Title: BT_4049 (Putative ArgK protein with ATPase and kinase domains) in Bacteroides thetaiotaomicron

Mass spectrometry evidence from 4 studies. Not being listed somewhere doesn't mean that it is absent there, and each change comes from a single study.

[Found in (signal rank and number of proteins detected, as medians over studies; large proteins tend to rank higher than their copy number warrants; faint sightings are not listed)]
- cultured cells (Bacteroides thetaiotaomicron with Agathobacter rectalis) [no. 850 of 2000 (1 study)]
- cultured cells [no. 860 of 1900 (4 studies, 680 to 970)]

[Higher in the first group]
- mucin vs glucose as sole carbon source — Bacteroides thetaiotaomicron VPI-5482 cultures in minimal medium — 1.6× (n=3)